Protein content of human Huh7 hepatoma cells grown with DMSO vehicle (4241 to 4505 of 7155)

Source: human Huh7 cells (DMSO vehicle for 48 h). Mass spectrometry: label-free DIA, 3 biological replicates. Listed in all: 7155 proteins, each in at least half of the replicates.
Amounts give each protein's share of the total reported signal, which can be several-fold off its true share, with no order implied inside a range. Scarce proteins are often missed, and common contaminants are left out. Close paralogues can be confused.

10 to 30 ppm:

AAGAB
AAR2
AARS2
ABCB7
ABCB8
ABCD1
ABHD16A
ABRAXAS2
ACAP2
AGPAT1
AIDA
AMDHD2
ANAPC1
ANKMY2
APBB2
ARFGAP2
ARFGAP3
ARL15
BABAM2
BCAR1
BPHL
BRCC3
BUD13
C19orf25
C1QA
C3
CAAP1
CCDC117
CCDC22
CCDC71
CCZ1B
CDC16
CDKAL1
CENPU
CEP85
CHD3
CHEK1
CIT
CLCC1
CLDN4
CLP1
CNNM3
COG4
COG8
COL6A2
COMMD10
COMMD8
COPS7A
COQ7
COX16
CRELD2
CUSTOS
DCUN1D3
DDRGK1
DERL2
DLGAP5
DNAAF10
DNAJA4
DNAJB12
DNAJB14
DPH2
DRG2
EFL1
ELOA
EMC4
EMSY
EPHA1
ERC1
ERLEC1
ESS2
EXOC3
EXT2
FAM169A
FCF1
FNDC3B
FRA10AC1
FRAS1
FRMD5
FRYL
FZD6
FZD7
GALNT10
GDAP2
GDF15
GGCX
GINS3
GLTP
GLUL
GNPNAT1
GOLPH3
GPR107
HGH1
HIRIP3
HPS6
HS1BP3
HSF1
INPP5F
KAT7
KCTD5
KHDRBS3
KIF3B
KYAT3
LCP1
LGALSL
LRRC20
LYSMD2
MAGED1
MAGI1
MALSU1
MAN1B1
MAP2K7
MAP3K7
MAPRE3
MBD2
MBLAC2
MCM3AP
MED20
MED27
METTL16
METTL17
MICAL1
MTA3
MTF2
MYL6B
NAA16
NCOA6
NDST1
NDUFV3
NEBL
NECTIN3
NEDD4L
NFYA
NHSL1
NMNAT1
NOP10
NPC1
NRF1
NUBP1
NUDCD2
NUDT16
NUDT4
OCRL
OMA1
OSBPL9
OTUD4
PANK4
PCCA
PCDH1
PDZD11
PELO
PEX3
PHC3
PHIP
PIGK
PISD
PKMYT1
PLCD3
PLEKHA1
PMVK
POLA1
POLD3
POLG2
POLR2I
POLR3F
PPM1F
PPP1R11
PPP2R5C
PRKACB
PTPRA
PTPRF
QKI
RABIF
RABL2B
RAD50
RAI14
RANBP6
RBFA
RBM27
RBM33
RELL1
RHOBTB3
RINT1
RIOK1
RNASEH2C
RPP25L
RTKN
RWDD1
SAMD1
SCYL2
SDR39U1
SEC14L4
SFXN4
SGTB
SH3GLB1
SHKBP1
SIL1
SKA1
SLC1A3
SLC25A20
SLC25A29
SLC27A1
SLC35F2
SLC52A2
SLC67A1
SLCO4A1
SMAGP
SMG8
SNX4
SP3
SPG21
SPG7
SQLE
STAG1
STAM2
STEEP1
STK38
STK38L
STXBP4
SUFU
TAB1
TACC2
TAF10
TAGLN
TANC2
TAP1
TBC1D1
TBC1D9B
TBCE
TCF7L2
TEDC1
TGOLN2
TIMM17A
TMED3
TMEM259
TMEM41B
TNFRSF10B
TP53RK
TPM2
TRIM21
TSPYL1
TUBGCP4
UBL5
UBP1
UBQLN2
UCHL3
UPP1
URI1
USF1
USP3
USP4
USP9Y
VAV2
VHL
VPS11
VPS18
WAPL
WRAP53
YIPF1
ZBTB10
ZC3H7A
ZCCHC9
ZFYVE16
ZHX1
ZMAT2
ZNF845